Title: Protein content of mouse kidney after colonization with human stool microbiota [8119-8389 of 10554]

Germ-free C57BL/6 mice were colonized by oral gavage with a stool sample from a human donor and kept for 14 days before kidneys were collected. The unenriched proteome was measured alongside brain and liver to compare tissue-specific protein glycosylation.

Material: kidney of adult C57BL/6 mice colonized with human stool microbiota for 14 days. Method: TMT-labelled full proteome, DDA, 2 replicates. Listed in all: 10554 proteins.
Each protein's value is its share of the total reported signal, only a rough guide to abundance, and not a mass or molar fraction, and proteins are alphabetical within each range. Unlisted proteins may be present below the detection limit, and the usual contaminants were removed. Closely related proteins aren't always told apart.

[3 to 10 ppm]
Arf-GAP with coiled-coil, ANK repeat and PH domain-containing protein (Acap3); Acyl-coenzyme A thioesterase 6 (Acot6); Actin filament-associated protein 1-like 1 (Afap1l1); Cytosolic carboxypeptidase 6 (Agbl4); Aldehyde dehydrogenase family 3 member B2 (Aldh3b2); Archaemetzincin-2 (Amz2); Ankyrin repeat domain-containing protein 54 (Ankrd54); Anthrax toxin receptor 2 (Antxr2); Annexin A9 (Anxa9); Amyloid-beta A4 precursor protein-binding family A member 3 (Apba3); ADP-ribosylation factor-like protein 10 (Arl10); ADP-ribosylation factor-like protein 13B (Arl13b); Ankyrin repeat and SOCS box protein 6 (Asb6); Autophagy-related protein 101 (Atg101); Mitochondrial inner membrane protease ATP23 homolog (Atp23); Autism susceptibility gene 2 protein homolog (Auts2); BPTF-associated chromatin complex component 1 (Bacc1); Bcl2-associated agonist of cell death (Bad); BAG family molecular chaperone regulator 4 (Bag4); Breast cancer metastasis-suppressor 1-like protein (Brms1l); N-acetylneuraminate (7)9-O-acetyltransferase (Casd1); E3 ubiquitin-protein ligase Hakai (Cbll1); Coiled-coil domain-containing 74A (Ccdc74a); CMRF35-like molecule 9 (Cd300lg); CD5 antigen-like (Cd5l).
CD99 antigen-like protein 2 (Cd99l2); Cdc42 effector protein 2 (Cdc42ep2); Centrosomal protein of 41 kDa (Cep41); Coiled-coil-helix-coiled-coil-helix domain-containing protein 5 (Chchd5); Ceramide-1-phosphate transfer protein (Cptp); Protein crumbs homolog 2 (Crb2); Casein kinase I isoform gamma-1 (Csnk1g1); Dipeptidyl peptidase 1 (Ctsc); Cytochrome c, testis-specific (Cyct); Death domain-associated protein 6 (Daxx); DCN1-like protein 3 (Dcun1d3); Dickkopf-related protein 3 (Dkk3); DnaJ homolog subfamily C member 17 (Dnajc17); UDP-N-acetylglucosamine--dolichyl-phosphate N-acetylglucosaminephosphotransferase (Dpagt1); ATP-dependent RNA helicase homolog DQX1 (Dqx1); Transcription factor E2F4 (E2f4); Erythroid differentiation-related factor 1 (Edrf1); Ephrin type-B receptor 6 (Ephb6); DNA excision repair protein ERCC-6 (Ercc6); Steroid hormone receptor ERR1 (Esrra); Protein FAM133B (Fam133b); Protein FAM13C (Fam13c); Fibroblast growth factor receptor 3 (Fgfr3); Fibrinogen-like protein 1 (Fgl1); Choline/ethanolamine transporter FLVCR1 (Flvcr1).
Forkhead box protein O1 (Foxo1); Forkhead box protein O3 (Foxo3); Tyrosine-protein kinase FRK (Frk); Follistatin-related protein 1 (Fstl1); Polypeptide N-acetylgalactosaminyltransferase 18 (Galnt18); Growth arrest-specific protein 6 (Gas6); Guanylate-binding protein 5 (Gbp5); Guided entry of tail-anchored proteins factor 1 (Get1); N-acetylglucosamine-1-phosphotransferase subunits alpha/beta (Gnptab); G patch domain-containing protein 11 (Gpatch11); G-protein coupled receptor 165 (Gpr165); Integral membrane protein GPR180 (Gpr180); Genetic suppressor element 1 (Gse1); Glutathione S-transferase P 2 (Gstp2); Glucoside xylosyltransferase 1 (Gxylt1); Hdc homolog, cell cycle regulator (Heca); Protein HIRA (Hira); HIRA-interacting protein 3 (Hirip3); Heat shock protein beta-8 (Hspb8); Alpha-L-iduronidase (Idua); Intraflagellar transport protein 57 homolog (Ift57); Insulin-like growth factor-binding protein 6 (Igfbp6); Immunoglobulin heavy variable 6-3 (Ighv6-3); Immunoglobulin kappa variable 17-127 (Igkv17-127); Immunoglobulin kappa chain variable 8-30 (Igkv8-30).
Immunoglobulin superfamily member 1 (Igsf1); Immunoglobulin superfamily member 5 (Igsf5); Inhibin beta C chain (Inhbc); Inositol-tetrakisphosphate 1-kinase (Itpk1); Voltage-gated inwardly rectifying potassium channel KCNH7 (Kcnh7); G protein-activated inward rectifier potassium channel 2 (Kcnj6); Vascular endothelial growth factor receptor 2 (Kdr); Kinesin light chain 3 (Klc3); KxDL motif-containing protein 1 (Kxd1); Leukocyte receptor cluster member 8 homolog (Leng8); Leucine-rich repeat-containing protein 25 (Lrrc25); Mitogen-activated protein kinase kinase kinase 13 (Map3k13); Matrilin-4 (Matn4); Mediator of RNA polymerase II transcription subunit 10 (Med10); Mediator of RNA polymerase II transcription subunit 8 (Med8); Mitoguardin 1 (Miga1); Mirror-image polydactyly gene 1 protein homolog (Mipol1); Protein AF-9 (Mllt3); Multimerin-1 (Mmrn1); Small ribosomal subunit protein bS18m (Mrps18c); Bifunctional methylenetetrahydrofolate dehydrogenase/cyclohydrolase 2, mitochondrial (Mthfd2l); Neutrophil cytosol factor 1 (Ncf1); Sialidase-3 (Neu3); NLR family CARD domain-containing protein 4 (Nlrc4); Nicotinamide N-methyltransferase (Nnmt).
Neural proliferation differentiation and control protein 1 (Npdc1); GATOR1 complex protein NPRL2 (Nprl2); Histone-lysine N-methyltransferase NSD2 (Nsd2); Non-structural maintenance of chromosomes element 3 homolog (Nsmce3); Nucleoporin NUP42 (Nup42); Dehydrodolichyl diphosphate synthase complex subunit Nus1 (Nus1); Protein mono-ADP-ribosyltransferase PARP16 (Parp16); Pcdhgc5 protein (Pcdhgc5); All trans-polyprenyl-diphosphate synthase PDSS1 (Pdss1); PILR alpha-associated neural protein (Pianp); Ribonuclease P protein subunit p20 (Pop7); Serine/threonine-protein kinase D1 (Prkd1); Proline and serine-rich protein 2 (Proser2); Proline-rich protein 12 (Prr12); Receptor-type tyrosine-protein phosphatase U (Ptpru); Ras-related protein Rab-38 (Rab38); Ras-related protein Rab-9B (Rab9b); RNA-binding motif protein, X-linked 2 (Rbmx2); ATP-dependent DNA helicase Q1 (Recql); RELT-like protein 2 (Rell2); Reticulophagy regulator 3 (Retreg3); Rhomboid domain-containing protein 2 (Rhbdd2); E3 ubiquitin-protein ligase RNF126 (Rnf126); E3 ubiquitin-protein ligase RNF185 (Rnf185); E3 ubiquitin-protein ligase RNFT1 (Rnft1).
Ribonuclease P protein subunit p38 (Rpp38); RUN domain-containing protein 3B (Rundc3b); Splicing regulator SDE2 (Sde2); Sestrin-3 (Sesn3); Beta-sarcoglycan (Sgcb); SH2 domain-containing adapter protein F (Shf); SLAIN motif-containing protein 1 (Slain1); Monocarboxylate transporter 4 (Slc16a3); Acid sphingomyelinase-like phosphodiesterase 3b (Smpdl3b); N-lysine methyltransferase SMYD2 (Smyd2); Ankyrin repeat domain-containing protein SOWAHA (Sowaha); Transcription factor Sp3 (Sp3); SPRY domain-containing 3 (Spryd3); CMP-N-acetylneuraminate-beta-galactosamide-alpha-2,3-sialyltransferase 1 (St3gal1); Sushi domain-containing 5 (Susd5); Transcription initiation factor TFIID subunit 8 (Taf8); Tyrosyl-DNA phosphodiesterase 1 (Tdp1); Transforming growth factor beta receptor type 3 (Tgfbr3); Talin rod domain-containing protein 1 (Tlnrd1); Transmembrane and coiled-coil domain-containing protein 4 (Tmco4); Transmembrane protein 132A (Tmem132a); Transmembrane protein 151A (Tmem151a); Transmembrane protein 243, mitochondrial (Tmem243); Transmembrane protein 47 (Tmem47); Transmembrane protein 88 (Tmem88).
Transmembrane and ubiquitin-like domain-containing protein 1 (Tmub1); Torsin-3A (Tor3a); TNF receptor-associated factor 4 (Traf4); E3 ubiquitin-protein ligase TRAF7 (Traf7); E3 ubiquitin-protein ligase TRIM13 (Trim13); E3 ubiquitin-protein ligase TRIM7 (Trim7); tRNA selenocysteine 1-associated protein 1 (Trnau1ap); tRNA-splicing endonuclease subunit Sen54 (Tsen54); Tetraspanin-15 (Tspan15); Tetraspanin-9 (Tspan9); Tubulin alpha chain-like 3 (Tubal3); Twinkle mtDNA helicase (Twnk); Ubiquitin-conjugating enzyme E2 J2 (Ube2j2); UDP-glucose glycoprotein glucosyltransferase 2 (Uggt2); Ubiquitin carboxyl-terminal hydrolase 12 (Usp12); rRNA-processing protein UTP23 homolog (Utp23); Ribosome biogenesis protein WDR12 (Wdr12); XK-related protein 4 (Xkr4); Xylosyltransferase 2 (Xylt2); Palmitoyltransferase ZDHHC6 (Zdhhc6); Palmitoyltransferase ZDHHC8 (Zdhhc8); Zinc finger protein 189 (Zfp189); Protrudin (Zfyve27); Zinc finger protein 106 (Znf106); Zinc finger protein 280D (Znf280d).

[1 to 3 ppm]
ATP-binding cassette sub-family G member 8 (Abcg8); Protein ABHD18 (Abhd18); Disintegrin and metalloproteinase domain-containing protein 9 (Adam9); Probable RNA/DNA demethylase ALKBH6 (Alkbh6); Alpha-amylase 1 (Amy1); Ankyrin repeat domain-containing protein 16 (Ankrd16); Ankyrin repeat domain-containing protein 26 (Ankrd26); Bromodomain adjacent to zinc finger domain protein 2B (Baz2b); BLOC-1-related complex subunit 8 (Borcs8); BUD13 homolog (Bud13); Voltage-dependent L-type calcium channel subunit beta-2 (Cacnb2); E3 ubiquitin-protein ligase CBL-B (Cblb); Chromobox protein homolog 6 (Cbx6); Coiled-coil domain-containing protein 174 (Ccdc174); Serine-rich coiled-coil domain-containing protein 2 (Ccser2); Ceramide kinase (Cerk); CBY1-interacting BAR domain-containing protein 1 (Cibar1); Cx9C motif-containing protein 4 (Cmc4); Cryptochrome-1 (Cry1); Type I iodothyronine deiodinase (Dio1); Divergent protein kinase domain 2A (Dipk2a); Protein dispatched homolog 2 (Disp2).
Dual specificity protein phosphatase 10 (Dusp10); Receptor-binding cancer antigen expressed on SiSo cells (Ebag9); EF-hand calcium-binding domain-containing protein 14 (Efcab14); ETS-related transcription factor Elf-2 (Elf2); ETS domain-containing transcription factor ERF (Erf); Protein FAM117B (Fam117b); F-box/SPRY domain-containing protein 1 (Fbxo45); Ribitol 5-phosphate transferase FKRP (Fkrp); Folliculin-interacting protein 1 (Fnip1); Gem-associated protein 6 (Gemin6); Guanine nucleotide-binding protein G(I)/G(S)/G(O) subunit gamma-10 (Gng10); N-acetylglucosamine-1-phosphotransferase subunit gamma (Gnptg); GPN-loop GTPase 2 (Gpn2); Gasdermin-C3 (Gsdmc3); Intraflagellar transport protein 52 homolog (Ift52); Immunoglobulin kappa chain variable 13-84 (Igkv13-84); Interleukin-13 receptor subunit alpha-1 (Il13ra1); Voltage-gated delayed rectifier potassium channel KCNH1 (Kcnh1); Lysine-specific demethylase 2B (Kdm2b); Lysine-specific demethylase 3A (Kdm3a); Phosphatidylcholine-sterol acyltransferase (Lcat); Leucine-rich repeat-containing G-protein coupled receptor 4 (Lgr4).
Lipase (Lipo3); Ligand of Numb protein X 2 (Lnx2); Leucine-rich repeat neuronal protein 1 (Lrrn1); Leucine zipper protein 2 (Luzp2); Macrophage immunometabolism regulator (Macir); Mitochondrial genome maintenance exonuclease 1 (Mgme1); Myosin light chain 1/3, skeletal muscle isoform (Myl1); N-acetylaspartate synthetase (Nat8l); Protein NATD1 (Natd1); Condensin complex subunit 1 (Ncapd2); Non-homologous end-joining factor 1 (Nhej1); Notchless protein homolog 1 (Nle1); Olfactomedin-like protein 3 (Olfml3); H-2 class II histocompatibility antigen, E-Q beta chain (P20040); PDZ domain-containing protein 4 (Pdzd4); Peptidyl-prolyl cis-trans isomerase (Pin1rt1); 1-phosphatidylinositol 4,5-bisphosphate phosphodiesterase delta-3 (Plcd3); Podocan (Podn); DNA-directed RNA polymerase II subunit RPB9 (Polr2i); POU domain, class 3, transcription factor 3 (Pou3f3); Serine/threonine-protein phosphatase 2A regulatory subunit B'' subunit gamma (Ppp2r3c); Serine/threonine-protein phosphatase 2B catalytic subunit gamma isoform (Ppp3cc).
Prickle-like protein 1 (Prickle1); Periaxin (Prx); tRNA pseudouridine(38/39) synthase (Pus3); PWWP domain-containing protein 2A (Pwwp2a); Ras-related protein Rab-40C (Rab40c); Ras-related C3 botulinum toxin substrate 3 (Rac3); Transcription factor RFX3 (Rfx3); Regulator of G-protein signaling 12 (Rgs12); Receptor-interacting serine/threonine-protein kinase 2 (Ripk2); E3 ubiquitin-protein ligase RNF169 (Rnf169); E3 ubiquitin-protein ligase RNF170 (Rnf170); Ropporin-1-like protein (Ropn1l); Run domain Beclin-1-interacting and cysteine-rich domain-containing protein (Rubcn); NAD-dependent protein deacetylase sirtuin-7 (Sirt7); U4/U6.U5 small nuclear ribonucleoprotein 27 kDa protein (Snrnp27); TBC1 domain family member 7 (Tbc1d7); TLC domain-containing protein 2 (Tlcd2); Transmembrane emp24 domain-containing protein 11 (Tmed11); Transmembrane protein 121B (Tmem121b); Transmembrane protein 263 (Tmem263); tRNA-splicing endonuclease subunit Sen2 (Tsen2); Transcription termination factor 1 (Ttf1).
Ubiquitin carboxyl-terminal hydrolase 22 (Usp22); Vitamin K epoxide reductase complex subunit 1-like protein 1 (Vkorc1l1); WD repeat and coiled-coil-containing protein (Wdcp); WD repeat-containing protein 90 (Wdr90); Protein yippee-like 5 (Ypel5); Zinc finger protein 462 (Znf462); Zinc finger protein 655 (Znf655); Zinc finger protein 787 (Znf787).